== Homo sapiens RPL35 Large ribosomal subunit protein uL29 [P42766] (entries 1 to 282 of 1131) ==

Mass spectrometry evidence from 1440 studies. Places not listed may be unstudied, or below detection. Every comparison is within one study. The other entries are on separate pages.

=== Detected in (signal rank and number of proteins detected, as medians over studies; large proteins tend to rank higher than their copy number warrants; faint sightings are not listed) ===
• Flp-In T-REx 293 cells; #16 of 8300 (1 study)
• SK-N-BE(2)-C cells; #56 of 4700 (1 study)
• QBI-293 cells; #73 of 7000 (1 study)
• limbal epithelial stem cells; #60 of 4100 (1 study)
• Merkel cell carcinoma xenograft tumor (Homo sapiens with Mus musculus); #100 of 11000 (1 study)
• pelvis bone marrow; #76 of 5500 (1 study)
• HT-1080 cells; #75 of 5000 (5 studies, 58 to 460)
• Flp-In 293 cells; #97 of 7700 (1 study)
• melanoma tumor; #59 of 2700 (1 study)
• imBMEP-A cells; #68 of 3500 (1 study)
• MFM223 and MDA-MB-231 cells; #98 of 6900 (1 study)
• LPS141 cells; #96 of 6600 (1 study)
• HMEC-1 cells; #72 of 3300 (1 study)
• SEM cells; #120 of 8100 (1 study)
• rectal cancer; #88 of 4000 (1 study)
• HEK293 Flp-In cells; #130 of 8400 (1 study)
• intrahepatic cholangiocarcinoma cell lines; #75 of 2700 (1 study)
• MD55A3 cells; #150 of 7700 (1 study)
• HMy2.C1R cells; #150 of 7700 (1 study)
• BLM cells; #150 of 7700 (1 study)
• A375R cells; #130 of 5600 (1 study)
• trophectoderm-like cells; #170 of 8600 (1 study)
• lung endothelial cells; #170 of 8500 (1 study)
• BEAS-2B cells; #140 of 5100 (2 studies, 100 to 170)
• telencephalic organoids; #150 of 5900 (1 study)
• blood outgrowth endothelial cells; #180 of 8300 (1 study)
• EA.hy926 cells; #170 of 7900 (2 studies, 120 to 230)
• microglia; #170 of 7200 (1 study)
• CD8+ CAR-T cells; #160 of 6400 (1 study)
• A2780 cells; #170 of 7300 (3 studies, 120 to 1300)
• 143B cells; #140 of 4500 (1 study)
• LX-2 cells; #170 of 7300 (2 studies, 150 to 190)
• HCC1937 cells; #130 of 4100 (1 study)
• pluripotent stem cells; #150 of 5600 (1 study)
• AML cells; #160 of 6000 (3 studies, 100 to 2200)
• neural progenitor cells; #170 of 6500 (4 studies, 100 to 450)
• hematopoietic stem cells; #120 of 3500 (1 study)
• brain endothelial cells; #190 of 8500 (1 study)
• vertebra bone marrow; #150 of 5400 (1 study)
• double-positive cells; #160 of 5800 (1 study)
• PSN1 cells; #210 of 8900 (1 study)
• AC16 cells; #180 of 6500 (2 studies, 120 to 240)
• neurons; #170 of 5800 (1 study)
• kidney endothelial cells; #220 of 8500 (1 study)
• skin organoid epidermis; #200 of 7100 (1 study)
• SK-MEL-147 cells; #220 of 8000 (1 study)
• LP-1 cells; #220 of 8100 (1 study)
• KM12C cells; #200 of 6800 (1 study)
• prostate cancer cells; #170 of 4500 (4 studies, 53 to 950)
• NCI-H2030 cells; #190 of 5600 (2 studies, 140 to 240)
• PEO1 cells; #200 of 6300 (1 study)
• HEK293A cells; #170 of 4400 (1 study)
• OPM-2 cells; #240 of 8100 (1 study)
• midbrain organoids; #210 of 6300 (1 study)
• OVCAR-3 cells; #250 of 8700 (2 studies, 210 to 280)
• SK-N-BE(2) cells; #220 of 6600 (2 studies, 16 to 430)
• liver endothelial cells; #250 of 8400 (1 study)
• MOLM-13 cells; #190 of 4800 (4 studies, 94 to 1100)
• HD-MB03 cells; #180 of 4300 (2 studies, 130 to 240)
• differentiated neural progenitor cells; #210 of 5900 (1 study)
• glioma stem cells; #240 of 7000 (3 studies, 180 to 300)
• OV231 cells; #240 of 7200 (1 study)
• AGS cells; #210 of 5300 (3 studies, 190 to 220)
• intermediate monocytes; #180 of 4100 (1 study)
• LN-18 cells; #140 of 2300 (1 study)
• MV4-11 cells; #230 of 6300 (6 studies, 8 to 1100)
• EGI-1 cells; #220 of 5800 (1 study)
• SK-MEL-28 cells; #240 of 7000 (2 studies, 220 to 270)
• RD cells; #260 of 7700 (2 studies, 220 to 310)
• SK-MEL-2 cells; #240 of 6600 (1 study)
• vertebra; #230 of 5700 (1 study)
• CuFi-5 cells; #180 of 3700 (1 study)
• MUTZ-3 cells; #200 of 4200 (1 study)
• patient-derived tumoroids; #250 of 6600 (1 study)
• epithelial cells; #160 of 2900 (1 study)
• LNCaP AI cells; #250 of 6700 (1 study)
• SQ20B cells; #180 of 3200 (1 study)
• iPSC-derived midbrain progenitor cells; #260 of 6700 (1 study)
• cardiac endothelial cells; #290 of 8400 (1 study)
• KM12SM cells; #260 of 6700 (1 study)
• colon goblet cells; #260 of 6800 (1 study)
• skull bone marrow; #210 of 4300 (1 study)
• articular cartilage; #200 of 3800 (2 studies, 160 to 240)
• colorectal adenoma; #240 of 5200 (2 studies, 220 to 250)
• A375 cells; #250 of 5600 (16 studies, middle half 140 to 440)
• Huh7 xenograft tumor (Homo sapiens with Mus musculus); #220 of 4400 (1 study)
• diffuse intrinsic pontine glioma cells; #170 of 2600 (1 study)
• exocrine pancreas; #260 of 5800 (2 studies, 120 to 390)
• MCF10A cells; #200 of 3400 (11 studies, middle half 170 to 310)
• umbilical vein endothelial cells; #220 of 4100 (6 studies, 110 to 680)
• hCMEC/D3 cells; #260 of 5500 (2 studies, 180 to 330)
• VL-17A cells; #270 of 6100 (1 study)
• SW480 cells; #280 of 6500 (9 studies, middle half 260 to 490)
• PNT1A cells; #260 of 5300 (1 study)
• Huh-7 Lunet cells; #180 of 2700 (1 study)
• DAOY cells; #280 of 5900 (2 studies, 83 to 470)
• LUHMES cells; #250 of 4700 (2 studies, 130 to 380)
• exocrine pancreas parenchyma; #180 of 2500 (1 study)
• HEL cells; #280 of 5500 (1 study)
• SCC-25 cells; #210 of 3300 (1 study)
• SCC61 cells; #220 of 3300 (1 study)
• SK-HEP-1 cells; #230 of 3600 (1 study)
• H460 cells; #260 of 4800 (2 studies, 220 to 310)
• Huh7 cells (Homo sapiens with Zika virus); #160 of 1800 (1 study)
• luminal progenitor cells; #290 of 5800 (1 study)
• OV81.2 cells; #330 of 7200 (1 study)
• blastocyst; #300 of 5800 (1 study)
• LS174T cells; #270 of 4700 (2 studies, 150 to 390)
• aortic endothelial cells; #310 of 6100 (2 studies, 210 to 400)
• metastatic pancreatic ductal adenocarcinoma tumor; #330 of 7000 (1 study)
• Jurkat cells; #280 of 5000 (18 studies, middle half 190 to 490)
• Burkitt lymphoma tumor; #280 of 4900 (1 study)
• pericytes; #320 of 6500 (1 study)
• A431 cells; #320 of 6200 (4 studies, 170 to 680)
• H441 cells; #360 of 7600 (3 studies, 350 to 1200)
• JSQ-3 cells; #230 of 3300 (1 study)
• HT-29 cells; #350 of 7100 (6 studies, 62 to 1000)
• A549-ACE2 cells (Homo sapiens with Severe acute respiratory syndrome-related coronavirus); #310 of 5700 (1 study)
• mobilized peripheral blood CD34+ cells; #370 of 8300 (1 study)
• HEK293 cells; #300 of 5400 (53 studies, middle half 160 to 450)
• Ramos cells; #280 of 4500 (5 studies, 200 to 2500)
• H4 neuroglioma cells; #250 of 3500 (1 study)
• NCI-H1650 cells; #240 of 3300 (1 study)
• ChiPS4 cells; #260 of 3900 (1 study)
• induced pluripotent stem cells; #360 of 7000 (20 studies, middle half 230 to 900)
• MNT-1 cells; #330 of 5800 (2 studies, 240 to 420)
• leukemic stem/progenitor cells; #380 of 7800 (1 study)
• stratum corneum; #260 of 3500 (1 study)
• Ishikawa cells; #330 of 5400 (2 studies, 290 to 370)
• A549 cells (Homo sapiens with Influenza A virus); #380 of 7100 (4 studies, 310 to 480)
• pelvis; #330 of 5400 (1 study)
• HAP1 cells; #380 of 7000 (12 studies, middle half 110 to 950)
• JeKo-1 cells; #340 of 5500 (1 study)
• NUGC-4 cells; #220 of 2300 (1 study)
• BT-474 cells; #360 of 6100 (3 studies, 280 to 2300)
• A1847 cells; #300 of 4400 (1 study)
• MEG-01 cells; #390 of 7300 (2 studies, 180 to 610)
• low-grade serous ovarian carcinoma cell lines; #340 of 5500 (1 study)
• LS180 cells; #480 of 11000 (1 study)
• 293T cells (Homo sapiens with Severe acute respiratory syndrome coronavirus 2); #400 of 7600 (1 study)
• liver metastasis; #390 of 7000 (1 study)
• OCI-AML3 cells; #300 of 4300 (3 studies, 270 to 930)
• bone marrow; #290 of 3800 (2 studies, 260 to 310)
• U1 cells (Homo sapiens with Human immunodeficiency virus 1); #370 of 6400 (1 study)
• gingival fibroblasts (Homo sapiens with Human alphaherpesvirus 1); #340 of 5200 (1 study)
• HepG2 cells; #360 of 5700 (22 studies, middle half 210 to 920)
• SK-MEL-239 cells; #320 of 4700 (1 study)
• HEK293T cells (Homo sapiens with Human immunodeficiency virus 2); #140 of 820 (1 study)
• gastric cancer cell lines; #420 of 7500 (1 study)
• tumor pericytes; #360 of 5600 (1 study)
• U-937 cells; #340 of 4900 (7 studies, 160 to 930)
• BE(2)-C cells; #360 of 5400 (2 studies, 280 to 440)
• adipose-derived stem cells; #270 of 3100 (1 study)
• OECM-1 cells; #400 of 6700 (1 study)
• oral squamous cell carcinoma; #330 of 4600 (1 study)
• MOLT-16 cells; #280 of 3400 (1 study)
• 293T cells; #360 of 5400 (2 studies, 340 to 380)
• activated CD4+ T cells; #290 of 3400 (1 study)
• SW620 cells; #350 of 5000 (6 studies, 130 to 1000)
• NCI-H1975 cells; #360 of 5500 (2 studies, 100 to 630)
• NCI-H292 cells; #380 of 6000 (1 study)
• valve interstitial cells; #430 of 7600 (1 study)
• Huh7 cells (Homo sapiens with Dengue virus); #210 of 1800 (1 study)
• LGG275 astrocytoma cells; #360 of 5300 (1 study)
• SKOV3-IP1 cells; #400 of 6300 (1 study)
• DLD-1 cells; #320 of 4200 (8 studies, middle half 280 to 340)
• induced neurons; #400 of 6400 (5 studies, 180 to 580)
• DU145 cells; #400 of 6200 (2 studies, 240 to 550)
• astrocytes (Homo sapiens with Severe acute respiratory syndrome coronavirus 2); #380 of 5600 (1 study)
• HFE145 cells; #250 of 2400 (1 study)
• duodenum; #180 of 1300 (2 studies, 120 to 240)
• anterior lens capsule; #370 of 5500 (1 study)
• HFF-1 cells; #350 of 4700 (4 studies, 150 to 400)
• T-REx-293 cells; #430 of 7100 (2 studies, 260 to 600)
• pericytes (Homo sapiens with Human immunodeficiency virus 1 with Severe acute respiratory syndrome coronavirus 2); #410 of 6500 (1 study)
• prostate cancer organoids; #430 of 7100 (1 study)
• H1944 cells; #260 of 2700 (1 study)
• iPSC-derived cardioids; #340 of 4600 (1 study)
• skeletal muscle myotubes; #300 of 3600 (1 study)
• RKO cells; #370 of 5200 (9 studies, middle half 270 to 640)
• fibroblasts; #390 of 5700 (6 studies, 100 to 4000)
• RCC4 cells; #410 of 6300 (1 study)
• THP-1 cells (Homo sapiens with Semliki Forest virus); #360 of 4900 (1 study)
• skull; #340 of 4200 (2 studies, 260 to 410)
• ovarian carcinoma; #340 of 4400 (1 study)
• A549-ACE2 cells; #390 of 5700 (3 studies, 280 to 760)
• HGEK-16 gingival keratinocytes (Homo sapiens with Aggregatibacter aphrophilus with Aggregatibacter actinomycetemcomitans); #300 of 3300 (1 study)
• BJ-5ta cells; #430 of 6400 (1 study)
• astrocytes (Homo sapiens with Human immunodeficiency virus 1 with Severe acute respiratory syndrome coronavirus 2); #400 of 5600 (1 study)
• H9 embryonic stem cells; #360 of 4600 (1 study)
• lymphoma cell lines; #510 of 9100 (1 study)
• COR-L24 cells; #490 of 8500 (1 study)
• testicular peritubular cells; #270 of 2600 (2 studies, 96 to 450)
• pericytes (Homo sapiens with Severe acute respiratory syndrome coronavirus 2); #440 of 6500 (1 study)
• Huh7 cells; #440 of 6500 (14 studies, middle half 320 to 570)
• Calu-3 cells; #470 of 7400 (2 studies, 210 to 730)
• cholangiocytes; #470 of 7500 (1 study)
• brainstem organoids; #300 of 3000 (1 study)
• AML blasts; #410 of 5800 (2 studies, 100 to 730)
• H1299 cells; #470 of 7300 (3 studies, 240 to 510)
• K562 cells; #420 of 5900 (23 studies, middle half 140 to 940)
• bone marrow mesenchymal stem cells; #350 of 4000 (3 studies, 140 to 1700)
• ovarian tumor; #470 of 7300 (3 studies, 280 to 610)
• intervertebral disc (Homo sapiens with Mycobacterium tuberculosis); #210 of 1400 (1 study)
• dermal fibroblasts; #410 of 5300 (10 studies, middle half 360 to 760)
• MDA-MB-415 cells; #350 of 4000 (1 study)
• HCT116 cells; #400 of 5100 (34 studies, middle half 240 to 840)
• SUP-T1 cells; #290 of 2700 (2 studies, 120 to 470)
• SH-SY5Y cells; #480 of 7100 (15 studies, middle half 210 to 960)
• MCF7 cells; #370 of 4200 (33 studies, middle half 240 to 1000)
• CCRF-CEM cells; #340 of 3600 (1 study)
• HUVEC-CS cells; #440 of 5900 (1 study)
• cultured cancer cells; #520 of 8300 (1 study)
• stem cell-derived cerebral organoids; #420 of 5600 (1 study)
• aortic smooth muscle cells; #410 of 5300 (1 study)
• MKN45 cells; #280 of 2400 (1 study)
• BxPC-3 cells; #330 of 3300 (3 studies, 330 to 780)
• KYSE-270 cells; #520 of 8300 (1 study)
• pancreas; #340 of 3600 (6 studies, 190 to 1100)
• pancreatic stellate cells; #300 of 2600 (2 studies, 150 to 440)
• HGEK-16 gingival keratinocytes (Homo sapiens with Aggregatibacter aphrophilus); #330 of 3300 (1 study)
• thyroid gland; #360 of 4000 (3 studies, 190 to 820)
• 1321N1 cells; #600 of 11000 (1 study)
• MM.1S cells; #440 of 5600 (8 studies, middle half 370 to 1100)
• VCaP cells; #460 of 6300 (2 studies, 370 to 540)
• ERα-CALUX cells; #400 of 4700 (1 study)
• HFF-1 cells (Homo sapiens with Monkeypox virus); #320 of 3000 (1 study)
• brain organoids (Homo sapiens with Oropouche virus); #430 of 5200 (1 study)
• neuroepithelial stem cells; #340 of 3200 (1 study)
• prostate; #400 of 4700 (2 studies, 210 to 590)
• HGEK-16 gingival keratinocytes; #330 of 3100 (1 study)
• P12-ICHIKAWA cells; #340 of 3300 (1 study)
• induced regulatory T cells; #350 of 3500 (1 study)
• SW1463 cells; #560 of 8600 (1 study)
• SUM159PT cells; #450 of 5500 (5 studies, 68 to 1500)
• Calu-3 cells (Homo sapiens with Severe acute respiratory syndrome coronavirus 2); #530 of 7400 (4 studies, 260 to 3200)
• HSC-6 cells; #350 of 3200 (1 study)
• H1975 cells; #340 of 3000 (1 study)
• HFF-1 cells (Homo sapiens with Human betaherpesvirus 5); #440 of 5100 (1 study)
• ACHN cells; #360 of 3400 (1 study)
• A549 cells; #490 of 6200 (30 studies, middle half 290 to 990)
• 2102Ep cells; #350 of 3200 (1 study)
• THP-1 cells; #430 of 4800 (17 studies, middle half 150 to 570)
• HUVEC; #480 of 6000 (7 studies, 190 to 2100)
• PC-3 and PC-3M cells; #320 of 2600 (1 study)
• cardiac microtissue; #360 of 3300 (1 study)
• induced hepatocytes; #480 of 5900 (1 study)
• OVCAR-8 cells; #490 of 6000 (3 studies, 310 to 940)
• HCC827 cells; #430 of 4500 (2 studies, 320 to 530)
• RH36 cells; #420 of 4300 (1 study)
• OMM2.3 cells; #370 of 3300 (1 study)
• HEK293T cells; #460 of 5100 (46 studies, middle half 210 to 740)
• HK-2 cells; #440 of 4600 (2 studies, 200 to 670)
• myotubes; #320 of 2500 (3 studies, 220 to 520)
• HSMM-C3 cells; #420 of 4100 (1 study)
• OE19 cells; #370 of 3200 (1 study)
• A549-ACE2 cells (Homo sapiens with Severe acute respiratory syndrome coronavirus 2); #490 of 5700 (3 studies, 320 to 850)
• Huh7 cells (Homo sapiens with Poliovirus); #280 of 1800 (1 study)
• 786-O cells; #300 of 2200 (1 study)
• SW48 cells; #380 of 3400 (1 study)
• HGEK-16 gingival keratinocytes (Homo sapiens with Aggregatibacter actinomycetemcomitans); #380 of 3300 (1 study)
• SK-N-BE(2) cells (Homo sapiens with Human alphaherpesvirus 3); #490 of 5600 (1 study)
• HPDE cells; #330 of 2500 (1 study)
• 3D bone model; #380 of 3300 (1 study)
• lung adenocarcinoma cells; #500 of 5600 (3 studies, 370 to 600)
• HEK293T cells (Homo sapiens with Human immunodeficiency virus 1); #190 of 800 (1 study)
• iPSC-derived neural stem cells (Homo sapiens with Zika virus); #260 of 1500 (1 study)
• amnion; #310 of 2100 (1 study)
• skin tumor; #400 of 3500 (2 studies, 280 to 530)
• CD4+ T cells; #490 of 5200 (4 studies, 200 to 810)
• MelJuSo cells; #490 of 5000 (2 studies)
• hESC-derived organoids; #580 of 7200 (1 study)
• SU-DIPGXIII cells; #350 of 2600 (1 study)
• stem cell-derived islets; #470 of 4700 (1 study)
• intestinal organoid monolayers (Homo sapiens with microbial community); #550 of 6300 (1 study)
• A431/CCKBR cells; #410 of 3500 (1 study)
• U251 cells; #510 of 5400 (3 studies, 120 to 1000)
• OCI cells; #370 of 2900 (1 study)
• Purkinje cells; #410 of 3400 (1 study)
• patient-derived glioblastoma cells; #450 of 4100 (1 study)
• OKF6/TERT1 cells; #450 of 4100 (1 study)
• HepaRG cells; #330 of 2200 (3 studies, 290 to 640)